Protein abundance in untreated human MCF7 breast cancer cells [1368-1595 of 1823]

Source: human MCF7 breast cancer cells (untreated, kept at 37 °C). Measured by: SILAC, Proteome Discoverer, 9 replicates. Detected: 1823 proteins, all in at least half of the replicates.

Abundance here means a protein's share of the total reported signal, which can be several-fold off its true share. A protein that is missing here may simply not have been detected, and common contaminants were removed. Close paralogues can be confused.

PRPSAP2 (Phosphoribosyl pyrophosphate synthase-associated protein 2) [O60256]: 19 ppm; AKAP8 (A-kinase anchor protein 8) [O43823]: 19 ppm; RECQL (ATP-dependent DNA helicase Q1) [P46063]: 19 ppm; FAM98A (Protein FAM98A) [Q8NCA5]: 19 ppm; AIF1L (Allograft inflammatory factor 1-like) [Q9BQI0]: 19 ppm; CBSL (Cystathionine beta-synthase-like protein) [P0DN79]: 19 ppm; RANBP2 (E3 SUMO-protein ligase RanBP2) [P49792]: 19 ppm; YARS2 (Tyrosine--tRNA ligase, mitochondrial) [Q9Y2Z4]: 19 ppm; COPS2 (COP9 signalosome complex subunit 2) [P61201]: 19 ppm; LYPLA1 (Acyl-protein thioesterase 1) [O75608]: 19 ppm; TNPO3 (Transportin-3) [Q9Y5L0]: 19 ppm.
LACTB2 (Endoribonuclease LACTB2) [Q53H82]: 19 ppm; HP1BP3 (Heterochromatin protein 1-binding protein 3) [Q5SSJ5]: 19 ppm; TRNT1 (CCA tRNA nucleotidyltransferase 1, mitochondrial) [Q96Q11]: 19 ppm; GNPDA1 (Glucosamine-6-phosphate deaminase 1) [P46926]: 19 ppm; COPS7A (COP9 signalosome complex subunit 7a) [Q9UBW8]: 19 ppm; BCS1L (Mitochondrial chaperone BCS1) [Q9Y276]: 19 ppm; CYRIB (CYFIP-related Rac1 interactor B) [Q9NUQ9]: 19 ppm; TMED7 (Transmembrane emp24 domain-containing protein 7) [Q9Y3B3]: 18 ppm; PCK2 (Phosphoenolpyruvate carboxykinase [GTP], mitochondrial) [Q16822]: 18 ppm; ATP6V0A1 (V-type proton ATPase 116 kDa subunit a 1) [Q93050]: 18 ppm; ALDH5A1 (Succinate-semialdehyde dehydrogenase, mitochondrial) [P51649]: 18 ppm.
LPCAT1 (Lysophosphatidylcholine acyltransferase 1) [Q8NF37]: 18 ppm; AKR7A2 (Aflatoxin B1 aldehyde reductase member 2) [O43488]: 18 ppm; THNSL1 (Threonine synthase-like 1) [Q8IYQ7]: 18 ppm; PRPF31 (U4/U6 small nuclear ribonucleoprotein Prp31) [Q8WWY3]: 18 ppm; EEF1E1 (Eukaryotic translation elongation factor 1 epsilon-1) [O43324]: 18 ppm; ABHD14B (Putative protein-lysine deacylase ABHD14B) [Q96IU4]: 18 ppm; PPIH (Peptidyl-prolyl cis-trans isomerase H) [O43447]: 18 ppm; PEF1 (Peflin) [Q9UBV8]: 18 ppm; RAP2B (Ras-related protein Rap-2b) [P61225]: 18 ppm; THEM6 (Protein THEM6) [Q8WUY1]: 18 ppm; NUP50 (Nuclear pore complex protein Nup50) [Q9UKX7]: 18 ppm.
CLDN3 (Claudin-3) [O15551]: 18 ppm; IDE (Insulin-degrading enzyme) [P14735]: 18 ppm; CCDC6 (Coiled-coil domain-containing protein 6) [Q16204]: 18 ppm; DHPS (Deoxyhypusine synthase) [P49366]: 18 ppm; LAMTOR2 (Ragulator complex protein LAMTOR2) [Q9Y2Q5]: 17 ppm; FREM2 (FRAS1-related extracellular matrix protein 2) [Q5SZK8]: 17 ppm; PPP1R7 (Protein phosphatase 1 regulatory subunit 7) [Q15435]: 17 ppm; FIP1L1 (Pre-mRNA 3'-end-processing factor FIP1) [Q6UN15]: 17 ppm; NDUFAF4 (NADH dehydrogenase [ubiquinone] 1 alpha subcomplex assembly factor 4) [Q9P032]: 17 ppm; BAX (Apoptosis regulator BAX) [Q07812]: 17 ppm; SLC44A1 (Choline transporter-like protein 1) [Q8WWI5]: 17 ppm.
GSS (Glutathione synthetase) [P48637]: 17 ppm; ADI1 (Acireductone dioxygenase) [Q9BV57]: 17 ppm; TBL1XR1 (F-box-like/WD repeat-containing protein TBL1XR1) [Q9BZK7]: 17 ppm; MRPL47 (Large ribosomal subunit protein uL29m) [Q9HD33]: 17 ppm; NIBAN2 (Protein Niban 2) [Q96TA1]: 17 ppm; NOL3 (Nucleolar protein 3) [O60936]: 17 ppm; GTF3C4 (General transcription factor 3C polypeptide 4) [Q9UKN8]: 17 ppm; ARL1 (ADP-ribosylation factor-like protein 1) [P40616]: 17 ppm; COPS4 (COP9 signalosome complex subunit 4) [Q9BT78]: 17 ppm; EMC3 (ER membrane protein complex subunit 3) [Q9P0I2]: 16 ppm; PYM1 (Partner of Y14 and mago) [Q9BRP8]: 16 ppm.
FKBP2 (Peptidyl-prolyl cis-trans isomerase FKBP2) [P26885]: 16 ppm; MGST1 (Microsomal glutathione S-transferase 1) [P10620]: 16 ppm; M6PR (Cation-dependent mannose-6-phosphate receptor) [P20645]: 16 ppm; METAP2 (Methionine aminopeptidase 2) [P50579]: 16 ppm; HIBCH (3-hydroxyisobutyryl-CoA hydrolase, mitochondrial) [Q6NVY1]: 16 ppm; SEMA4C (Semaphorin-4C) [Q9C0C4]: 16 ppm; PPP2R5E (Serine/threonine-protein phosphatase 2A 56 kDa regulatory subunit epsilon isoform) [Q16537]: 16 ppm; FAM136A (Protein FAM136A) [Q96C01]: 16 ppm; LARP4 (La-related protein 4) [Q71RC2]: 16 ppm; ATP6AP1 (V-type proton ATPase subunit S1) [Q15904]: 16 ppm; HACD3 (Very-long-chain (3R)-3-hydroxyacyl-CoA dehydratase 3) [Q9P035]: 16 ppm.
MRPS28 (Small ribosomal subunit protein bS1m) [Q9Y2Q9]: 16 ppm; RAD21 (Double-strand-break repair protein rad21 homolog) [O60216]: 16 ppm; NUP133 (Nuclear pore complex protein Nup133) [Q8WUM0]: 16 ppm; CD2BP2 (CD2 antigen cytoplasmic tail-binding protein 2) [O95400]: 16 ppm; PSMD8 (26S proteasome non-ATPase regulatory subunit 8) [P48556]: 16 ppm; DRG1 (Developmentally-regulated GTP-binding protein 1) [Q9Y295]: 16 ppm; RBM42 (RNA-binding protein 42) [Q9BTD8]: 16 ppm; RUFY1 (RUN and FYVE domain-containing protein 1) [Q96T51]: 16 ppm; YKT6 (Synaptobrevin homolog YKT6) [O15498]: 16 ppm; B4GALT1 (Beta-1,4-galactosyltransferase 1) [P15291]: 15 ppm; SLC25A24 (Mitochondrial adenyl nucleotide antiporter SLC25A24) [Q6NUK1]: 15 ppm.
EXOSC5 (Exosome complex component RRP46) [Q9NQT4]: 15 ppm; RAP2C (Ras-related protein Rap-2c) [Q9Y3L5]: 15 ppm; ACOT7 (Cytosolic acyl coenzyme A thioester hydrolase) [O00154]: 15 ppm; ATP6V1F (V-type proton ATPase subunit F) [Q16864]: 15 ppm; DTYMK (Thymidylate kinase) [P23919]: 15 ppm; CLINT1 (Clathrin interactor 1) [Q14677]: 15 ppm; EXOSC4 (Exosome complex component RRP41) [Q9NPD3]: 15 ppm; PDCD10 (Programmed cell death protein 10) [Q9BUL8]: 15 ppm; XXYLT1 (Xyloside xylosyltransferase 1) [Q8NBI6]: 15 ppm; UBFD1 (Ubiquitin domain-containing protein UBFD1) [O14562]: 15 ppm; NELFB (Negative elongation factor B) [Q8WX92]: 15 ppm.
CCDC124 (Coiled-coil domain-containing protein 124) [Q96CT7]: 15 ppm; ADRM1 (Proteasomal ubiquitin receptor ADRM1) [Q16186]: 15 ppm; MFSD10 (Major facilitator superfamily domain-containing protein 10) [Q14728]: 15 ppm; NFS1 (Cysteine desulfurase) [Q9Y697]: 15 ppm; DSG2 (Desmoglein-2) [Q14126]: 15 ppm; FTSJ3 (pre-rRNA 2'-O-ribose RNA methyltransferase FTSJ3) [Q8IY81]: 15 ppm; SERPINB6 (Serpin B6) [P35237]: 15 ppm; NCSTN (Nicastrin) [Q92542]: 15 ppm; MYBBP1A (Myb-binding protein 1A) [Q9BQG0]: 15 ppm; GIPC1 (PDZ domain-containing protein GIPC1) [O14908]: 15 ppm; STAT1 (Signal transducer and activator of transcription 1-alpha/beta) [P42224]: 15 ppm.
OPA1 (Dynamin-like GTPase OPA1, mitochondrial) [O60313]: 15 ppm; MUC1 (Mucin-1) [P15941]: 15 ppm; GGH (Gamma-glutamyl hydrolase) [Q92820]: 15 ppm; PRRC2A (Protein PRRC2A) [P48634]: 15 ppm; STOM (Stomatin) [P27105]: 15 ppm; GALNT6 (Polypeptide N-acetylgalactosaminyltransferase 6) [Q8NCL4]: 15 ppm; CMAS (N-acylneuraminate cytidylyltransferase) [Q8NFW8]: 15 ppm; COPS5 (COP9 signalosome complex subunit 5) [Q92905]: 14 ppm; SULT2B1 (Sulfotransferase 2B1) [O00204]: 14 ppm; GAK (Cyclin-G-associated kinase) [O14976]: 14 ppm; MRPL38 (Large ribosomal subunit protein mL38) [Q96DV4]: 14 ppm.
REEP5 (Receptor expression-enhancing protein 5) [Q00765]: 14 ppm; ACSS3 (Acyl-CoA synthetase short-chain family member 3, mitochondrial) [Q9H6R3]: 14 ppm; SRPK1 (SRSF protein kinase 1) [Q96SB4]: 14 ppm; ERMP1 (Endoplasmic reticulum metallopeptidase 1) [Q7Z2K6]: 14 ppm; TRAPPC3 (Trafficking protein particle complex subunit 3) [O43617]: 14 ppm; MRPS7 (Small ribosomal subunit protein uS7m) [Q9Y2R9]: 14 ppm; KPNA6 (Importin subunit alpha-7) [O60684]: 14 ppm; GCLC (Glutamate--cysteine ligase catalytic subunit) [P48506]: 14 ppm; LSM7 (U6 snRNA-associated Sm-like protein LSm7) [Q9UK45]: 14 ppm; SMC4 (Structural maintenance of chromosomes protein 4) [Q9NTJ3]: 14 ppm; NIP7 (60S ribosome subunit biogenesis protein NIP7 homolog) [Q9Y221]: 14 ppm.
RPP30 (Ribonuclease P protein subunit p30) [P78346]: 14 ppm; NPC1 (NPC intracellular cholesterol transporter 1) [O15118]: 14 ppm; MAPK1 (Mitogen-activated protein kinase 1) [P28482]: 14 ppm; SUPT5H (Transcription elongation factor SPT5) [O00267]: 14 ppm; ARF5 (ADP-ribosylation factor 5) [P84085]: 13 ppm; ARHGEF1 (Rho guanine nucleotide exchange factor 1) [Q92888]: 13 ppm; DRAP1 (Dr1-associated corepressor) [Q14919]: 13 ppm; HID1 (Protein HID1) [Q8IV36]: 13 ppm; PPP1R12A (Protein phosphatase 1 regulatory subunit 12A) [O14974]: 13 ppm; EIF2AK2 (Interferon-induced, double-stranded RNA-activated protein kinase) [P19525]: 13 ppm; UBA6 (Ubiquitin-like modifier-activating enzyme 6) [A0AVT1]: 13 ppm.
NDUFS5 (NADH dehydrogenase [ubiquinone] iron-sulfur protein 5) [O43920]: 13 ppm; CPSF2 (Cleavage and polyadenylation specificity factor subunit 2) [Q9P2I0]: 13 ppm; LGALS3BP (Galectin-3-binding protein) [Q08380]: 13 ppm; MRRF (Ribosome-recycling factor, mitochondrial) [Q96E11]: 13 ppm; SRSF3 (Serine/arginine-rich splicing factor 3) [P84103]: 13 ppm; DCTN1 (Dynactin subunit 1) [Q14203]: 13 ppm; PPID (Peptidyl-prolyl cis-trans isomerase D) [Q08752]: 13 ppm; BCL2 (Apoptosis regulator Bcl-2) [P10415]: 13 ppm; INPP4B (Inositol polyphosphate 4-phosphatase type II) [O15327]: 13 ppm; SHMT1 (Serine hydroxymethyltransferase, cytosolic) [P34896]: 13 ppm; DHRS7 (Dehydrogenase/reductase SDR family member 7) [Q9Y394]: 13 ppm.
ACBD3 (Golgi resident protein GCP60) [Q9H3P7]: 13 ppm; POLR2B (DNA-directed RNA polymerase II subunit RPB2) [P30876]: 13 ppm; UQCR10 (Cytochrome b-c1 complex subunit 9) [Q9UDW1]: 13 ppm; EIF4B (Eukaryotic translation initiation factor 4B) [P23588]: 13 ppm; SLC5A6 (Sodium-dependent multivitamin transporter) [Q9Y289]: 13 ppm; POFUT1 (GDP-fucose protein O-fucosyltransferase 1) [Q9H488]: 13 ppm; THRAP3 (Thyroid hormone receptor-associated protein 3) [Q9Y2W1]: 13 ppm; RHEB (GTP-binding protein Rheb) [Q15382]: 12 ppm; SPRYD4 (SPRY domain-containing protein 4) [Q8WW59]: 12 ppm; ATP2A3 (Sarcoplasmic/endoplasmic reticulum calcium ATPase 3) [Q93084]: 12 ppm; STT3A (Dolichyl-diphosphooligosaccharide--protein glycosyltransferase subunit STT3A) [P46977]: 12 ppm.
ATP6V0D1 (V-type proton ATPase subunit d 1) [P61421]: 12 ppm; BTF3L4 (Transcription factor BTF3 homolog 4) [Q96K17]: 12 ppm; JPT1 (Jupiter microtubule associated homolog 1) [Q9UK76]: 12 ppm; TNKS1BP1 (182 kDa tankyrase-1-binding protein) [Q9C0C2]: 12 ppm; PARD6B (Partitioning defective 6 homolog beta) [Q9BYG5]: 12 ppm; ALAD (Delta-aminolevulinic acid dehydratase) [P13716]: 12 ppm; IFI30 (Gamma-interferon-inducible lysosomal thiol reductase) [P13284]: 12 ppm; FKBP5 (Peptidyl-prolyl cis-trans isomerase FKBP5) [Q13451]: 12 ppm; FLOT1 (Flotillin-1) [O75955]: 12 ppm; DR1 (Protein Dr1) [Q01658]: 12 ppm; VKORC1L1 (Vitamin K epoxide reductase complex subunit 1-like protein 1) [Q8N0U8]: 12 ppm.
SUMF2 (Inactive C-alpha-formylglycine-generating enzyme 2) [Q8NBJ7]: 12 ppm; HMGCS1 (Hydroxymethylglutaryl-CoA synthase, cytoplasmic) [Q01581]: 12 ppm; MRPL45 (Large ribosomal subunit protein mL45) [Q9BRJ2]: 12 ppm; ENO2 (Gamma-enolase) [P09104]: 12 ppm; AKAP1 (A-kinase anchor protein 1, mitochondrial) [Q92667]: 12 ppm; SDF2L1 (Stromal cell-derived factor 2-like protein 1) [Q9HCN8]: 12 ppm; HARS2 (Histidine--tRNA ligase, mitochondrial) [P49590]: 12 ppm; EMC8 (ER membrane protein complex subunit 8) [O43402]: 12 ppm; EPS15L1 (Epidermal growth factor receptor substrate 15-like 1) [Q9UBC2]: 12 ppm; VAMP3 (Vesicle-associated membrane protein 3) [Q15836]: 12 ppm; SHTN1 (Shootin-1) [A0MZ66]: 12 ppm.
TMA16 (Translation machinery-associated protein 16) [Q96EY4]: 12 ppm; PPP5C (Serine/threonine-protein phosphatase 5) [P53041]: 12 ppm; ALCAM (CD166 antigen) [Q13740]: 12 ppm; EMC7 (Endoplasmic reticulum membrane protein complex subunit 7) [Q9NPA0]: 11 ppm; YLPM1 (YLP motif-containing protein 1) [P49750]: 11 ppm; DNAJA3 (DnaJ homolog subfamily A member 3, mitochondrial) [Q96EY1]: 11 ppm; ATP6V1E1 (V-type proton ATPase subunit E 1) [P36543]: 11 ppm; LNPEP (Leucyl-cystinyl aminopeptidase) [Q9UIQ6]: 11 ppm; PPP1R14B (Protein phosphatase 1 regulatory subunit 14B) [Q96C90]: 11 ppm; SUPV3L1 (ATP-dependent RNA helicase SUPV3L1, mitochondrial) [Q8IYB8]: 11 ppm; COPS3 (COP9 signalosome complex subunit 3) [Q9UNS2]: 11 ppm.
RPL35 (Large ribosomal subunit protein uL29) [P42766]: 11 ppm; POLR2A (DNA-directed RNA polymerase II subunit RPB1) [P24928]: 11 ppm; AGR2 (Anterior gradient protein 2 homolog) [O95994]: 11 ppm; PMVK (Phosphomevalonate kinase) [Q15126]: 11 ppm; RBM10 (RNA-binding protein 10) [P98175]: 11 ppm; ATG3 (Ubiquitin-like-conjugating enzyme ATG3) [Q9NT62]: 11 ppm; UBXN7 (UBX domain-containing protein 7) [O94888]: 11 ppm; AGRN (Agrin) [O00468]: 11 ppm; IK (Protein Red) [Q13123]: 11 ppm; DDX19B (ATP-dependent RNA helicase DDX19B) [Q9UMR2]: 11 ppm; IRF2BPL (Probable E3 ubiquitin-protein ligase IRF2BPL) [Q9H1B7]: 11 ppm.
UNC45A (Protein unc-45 homolog A) [Q9H3U1]: 11 ppm; RHOT2 (Mitochondrial Rho GTPase 2) [Q8IXI1]: 11 ppm; NT5DC1 (5'-nucleotidase domain-containing protein 1) [Q5TFE4]: 11 ppm; FAM50A (Protein FAM50A) [Q14320]: 11 ppm; NELFA (Negative elongation factor A) [Q9H3P2]: 11 ppm; GDI1 (Rab GDP dissociation inhibitor alpha) [P31150]: 11 ppm; CMPK1 (UMP-CMP kinase) [P30085]: 11 ppm; SEL1L (Protein sel-1 homolog 1) [Q9UBV2]: 11 ppm; KLC2 (Kinesin light chain 2) [Q9H0B6]: 11 ppm; UBL3 (Ubiquitin-like protein 3) [O95164]: 11 ppm; MRPL53 (Large ribosomal subunit protein mL53) [Q96EL3]: 11 ppm.
ARPC1A (Actin-related protein 2/3 complex subunit 1A) [Q92747]: 11 ppm; SMCHD1 (Structural maintenance of chromosomes flexible hinge domain-containing protein 1) [A6NHR9]: 10 ppm; ATL2 (Atlastin-2) [Q8NHH9]: 10 ppm; BCAS1 (Breast carcinoma-amplified sequence 1) [O75363]: 10 ppm; PLEKHF2 (Pleckstrin homology domain-containing family F member 2) [Q9H8W4]: 10 ppm; MRPL18 (Large ribosomal subunit protein uL18m) [Q9H0U6]: 10 ppm; HSPB8 (Heat shock protein beta-8) [Q9UJY1]: 10 ppm; SCAMP2 (Secretory carrier-associated membrane protein 2) [O15127]: 10 ppm; FDXR (NADPH:adrenodoxin oxidoreductase, mitochondrial) [P22570]: 10 ppm; MAP2K2 (Dual specificity mitogen-activated protein kinase kinase 2) [P36507]: 10 ppm; RFC5 (Replication factor C subunit 5) [P40937]: 10 ppm.
DYNC1I2 (Cytoplasmic dynein 1 intermediate chain 2) [Q13409]: 10 ppm; RAB13 (Ras-related protein Rab-13) [P51153]: 10 ppm; NPLOC4 (Nuclear protein localization protein 4 homolog) [Q8TAT6]: 10 ppm; MORF4L2 (Mortality factor 4-like protein 2) [Q15014]: 10 ppm; NUP43 (Nucleoporin Nup43) [Q8NFH3]: 10 ppm; UQCRQ (Cytochrome b-c1 complex subunit 8) [O14949]: 10 ppm; NUP214 (Nuclear pore complex protein Nup214) [P35658]: 10 ppm; COLGALT1 (Procollagen galactosyltransferase 1) [Q8NBJ5]: 10 ppm.